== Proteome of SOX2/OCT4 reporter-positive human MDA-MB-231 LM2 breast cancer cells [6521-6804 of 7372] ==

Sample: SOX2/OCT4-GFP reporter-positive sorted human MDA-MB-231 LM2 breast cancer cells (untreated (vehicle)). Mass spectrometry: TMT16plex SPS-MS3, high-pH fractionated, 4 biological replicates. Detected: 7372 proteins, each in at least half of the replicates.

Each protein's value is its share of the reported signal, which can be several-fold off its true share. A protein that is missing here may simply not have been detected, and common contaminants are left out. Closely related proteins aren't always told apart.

Gene,Accession,Amount (ppm)
LCORL,A0A1B0GVP4,12
COPRS,Q9NQ92,12
RGPD4,Q7Z3J3,12
TM7SF3,Q9NS93,12
PHF1,O43189,12
PDE4D,Q08499,12
VPS9D1,Q9Y2B5,12
MED13L,A0A3B3IRX3,12
KANSL1,Q7Z3B3,12
EPCAM,P16422,12
GLIPR2,Q9H4G4,12
CNST,Q6PJW8,12
CNTRL,Q7Z7A1,12
FAS,Q8IUB6,12
RAD51C,J3QKK3,12
IFT80,Q9P2H3,12
BACE2,Q9Y5Z0,12
LGMN,Q6I9U9,12
BICC1,Q9H694,12
METTL18,A0A024R8Y7,12
VAMP4,O75379,12
FBXW8,Q8N3Y1,12
CLEC2B,Q92478,12
A0A1W2PP11,A0A1W2PP11,12
CBX6,O95503,12
TLCD4,Q96MV1,12
TOX2,B4DQV8,12
MECOM,Q03112,12
HOOK1,Q9UJC3,12
GRPEL2,Q8TAA5,11
RABEPK,A0A024R8A0,11
RNF220,Q5TDE7,11
CNEP1R1,Q8N9A8,11
TRIM2,Q9C040,11
CBLB,A0A2R8YFD4,11
PRMT6,Q96LA8,11
TAP1,A0A1V0E3X9,11
THEMIS2,Q5TEJ8,11
MAZ,P56270,11
TBC1D14,F5GXK4,11
ZNF346,Q9UL40,11
TRMT13,Q9NUP7,11
RAB24,F8W8H5,11
SYVN1,Q86TM6,11
RERE,A0A024R4E9,11
R3HCC1L,A0A384DVK4,11
ZKSCAN8,A0A024RCK7,11
AMFR,Q9UKV5,11
CGN,Q9P2M7,11
C1orf198,A0A024R3S1,11
A0A384MTU6,A0A384MTU6,11
TNIK,Q9UKE5,11
C9orf40,Q8IXQ3,11
ZNF292,J3KNV1,11
CHCHD4,A0A024R2I5,11
ATAD5,Q96QE3,11
MTRES1,Q9P0P8,11
SEPHS2,Q99611,11
SAC3D1,F8WC89,11
RNASEL,Q1RLL8,11
TAGLN3,Q9UI15,11
C1orf226,A1L170,11
KAT6A,Q92794,11
IL4R,B9EGC0,11
SLC12A7,Q9Y666,11
GSDMA,Q96QA5,11
MYO5B,Q9ULV0,11
BCL7C,Q8WUZ0,11
PHC3,Q8NDX5,11
FAM234B,A2RU67,11
SP4,Q02446,11
DARS,H7C278,11
CCDC69,D3DQH5,11
ING4,Q9UNL4,11
DNAJC25,Q9H1X3,11
SUV39H1,O43463,11
UROS,A0A0S2Z5C5,11
CTAGE1,Q8NEG8,11
C8orf82,H0YF29,11
NCOA2,Q15596,11
HAUS8,Q9BT25,11
PIGO,Q8TEQ8,11
MALSU1,Q96EH3,11
OGFOD3,Q6PK18,11
MANBAL,Q9NQG1,11
JMJD4,Q9H9V9,11
PHLDA2,Q53GA4,11
RGS12,O14924,11
ARVCF,B9EH95,11
UGGT2,Q9NYU1,11
ERICH1,Q86X53,11
CHRAC1,Q9NRG0,11
DNAJB5,O75953,11
HEXIM2,Q96MH2,11
FLVCR1,Q9Y5Y0,11
SDR16C5,Q8N3Y7,11
ZNF629,Q9UEG4,11
DOLPP1,A0A024R8B5,11
XRCC3,Q53XC8,11
PPP2R2D,Q6IN90,11
BBS1,Q8NFJ9,11
SLC30A5,Q8TAD4,11
MBIP,S4R3P6,11
CENPK,Q9BS16,11
RNF216,Q9NWF9,11
MTMR4,J3QR65,11
AP1AR,Q63HQ0,11
OTUD1,Q5VV17,11
MCFD2,Q8NI22,11
CIAO2A,Q9H5X1,10
LAT2,Q9GZY6,10
FAM20C,Q8IXL6,10
FAM219B,Q5XKK7,10
BLOC1S6,H3BST1,10
RAB11FIP2,Q7L804,10
PDE2A,O00408,10
MRPL57,Q9BQC6,10
FEZ2,Q9UHY8,10
PEX6,Q13608,10
DLG3,Q5JUW8,10
POLG,E5KNW2,10
ZKSCAN1,E9PC66,10
GTF2A1,P52655,10
PPP1R13B,A0A3B3ISJ2,10
POLG2,E5KS15,10
TRIM14,A0A024R165,10
POMP,Q9Y244,10
FZR1,K7EQT1,10
IER3IP1,A0A1W2PNR9,10
TMPPE,Q6ZT21,10
CEP78,A0A2R8Y7U5,10
RHBDF2,Q6PJF5,10
VOPP1,C9JVH1,10
NOL3,H3BUN4,10
TMCO4,Q5TGY1,10
CXorf38,B2RD30,10
NEO1,Q92859,10
CRABP2,P29373,10
MRPS6,P82932,9.9
ZDHHC17,A8KA01,9.9
ENTR1,Q96C92,9.9
TNFAIP3,A0A087WU80,9.9
GEMIN8,A0A024RBX2,9.9
RAD9A,Q99638,9.9
CSF1,A0A024R0A1,9.9
RAB28,H0Y9S6,9.8
SLC35F6,Q8N357,9.8
MTERF3,Q96E29,9.8
ITPKA,C9JC74,9.8
SIGMAR1,Q99720,9.8
DDX11,Q2NKM7,9.8
AFDN,P55196,9.8
SLC23A2,A0MSJ5,9.8
KLHL42,Q9P2K6,9.7
ALKBH1,Q13686,9.7
DCUN1D4,B4DH26,9.7
SIX4,Q9UIU6,9.7
AIM1,B4DLI1,9.7
PPTC7,Q8NI37,9.7
MFSD1,Q9H3U5,9.7
SUFU,A0A223LX15,9.7
ITFG2,Q969R8,9.6
NUDT4,Q9NZJ9,9.6
ZNF724,A8MTY0,9.6
DSCR3,A8MTY9,9.6
SIAE,Q9HAT2,9.6
ADAMTS1,B2RB33,9.5
A0A384NPY9,A0A384NPY9,9.5
KBTBD4,Q9NVX7,9.5
RETREG3,Q86VR2,9.5
ABRAXAS1,Q6UWZ7,9.5
REPS2,Q8NFH8,9.5
ARHGEF3,Q9NR81,9.5
FBXL17,Q9UF56,9.4
ZNF76,E7EX64,9.4
KCTD7,A0A1W2PP71,9.4
KANSL2,Q9H9L4,9.4
NUDT14,O95848,9.4
PPP3CC,P48454,9.4
MLXIP,Q9HAP2,9.4
RELT,Q969Z4,9.4
NECTIN1,Q15223,9.4
C12orf45,A0A087WT30,9.4
TMEM106C,H0YIA4,9.4
AMDHD2,Q9Y303,9.4
LTBP1,C9JD84,9.4
TRAPPC2B,P0DI82,9.4
RFT1,B5MDE0,9.4
CYTH1,B4DLA7,9.4
FIG4,Q92562,9.3
HFE,A0A097CK88,9.3
NME3,Q13232,9.3
LMO4,P61968,9.3
STK35,A0A0C4DGC9,9.2
G0S2,P27469,9.2
SIKE1,Q9BRV8,9.2
HLA-DMA,P28067,9.2
A0A384MDT9,A0A384MDT9,9.2
ZBTB4,Q9P1Z0,9.2
PLEKHA1,B2RBH1,9.2
ZCCHC9,A0A024RAL5,9.2
NEGR1,Q7Z3B1,9.2
RTL8A,Q9BWD3,9.2
LDOC1,O95751,9.2
IFT46,Q9NQC8,9.2
CLDND1,D6RIU2,9.1
NFIA,B1AKN7,9.1
GLTPD1,S4S694,9.1
SUPT7L,O94864,9.1
ZNF718,A0A2R8Y4V3,9.1
MED6,A8K3N2,9
DDX28,Q9NUL7,9
TNRC18,H9KVB4,9
STARD3,J3QLM1,9
ISCA2,Q86U28,9
ADAMTS15,Q8TE58,9
MTERF4,Q7Z6M4,9
ASB9,Q96DX5,9
H3-7,Q5TEC6,9
KLHL12,Q53G59,9
RC3H2,A0A024R899,9
TGFB1,A0A024R0P8,9
FCF1,Q4FZ45,8.9
PPP1R14B,Q96C90,8.9
FAM3A,P98173,8.9
FAM60A,B7Z287,8.9
SGO2,Q562F6,8.9
PAK6,Q9NQU5,8.9
ZCCHC4,H0Y8V8,8.9
SLC25A15,B2R921,8.9
CD99L2,A0A024RC16,8.9
FKBP14,A0A090N7V8,8.8
MRPS14,O60783,8.8
RETREG2,Q8NC44,8.8
SLC35F3,Q8IY50,8.8
FBXL3,Q9UKT7,8.8
UBE2B,P63146,8.8
PRKY,O43930,8.8
PLEKHA3,Q9HB20,8.7
PRKACG,P22612,8.7
PIGU,Q9H490,8.7
FAM92A,A0A087WTS3,8.7
CARKD,B3KSJ9,8.7
RABIF,P47224,8.7
TAF12,Q16514,8.7
WRB,B7Z1T1,8.6
TMEM200B,Q69YZ2,8.6
TMEM66,B7Z307,8.6
SPPL2B,Q8TCT7,8.6
MYH11,A0A024QZJ6,8.6
PHACTR2,J3KP75,8.6
UNG,P13051,8.6
NXT1,Q9UKK6,8.6
C4B,F5GXS0,8.6
CCDC111,D3DP56,8.5
COX5A,H3BNX8,8.5
ZNF827,Q17R98,8.5
BRDT,Q58F21,8.5
ACD,Q96AP0,8.5
GABPB1,Q06547,8.5
PCDHB11,B2R8M3,8.5
TAF1,P21675,8.5
CEP170B,Q9Y4F5,8.5
PNPLA2,G4WMG7,8.4
XPA,P23025,8.4
R3HDM2,H7C0E9,8.4
GCAT,A8K228,8.4
IRF1,Q6FHN8,8.4
GTDC2,A0A024R2P4,8.4
YY1AP1,Q9H869,8.4
GPANK1,A0A0A0MSL5,8.4
SPIN2B,A0A024R9Y9,8.4
FBXO44,Q9H4M3,8.4
TNFAIP1,Q13829,8.4
ZCCHC3,Q9NUD5,8.3
EIF1B,Q53F41,8.3
KBTBD7,Q6FI68,8.3
GRK6,F8W9W2,8.3
AKAP2,B4E2K2,8.3
FAM221A,A4D161,8.3
BBS7,Q8IWZ6,8.3
H3-3A,P84243,8.3
WDR59,H3BMH3,8.2
IQCB1,Q15051,8.2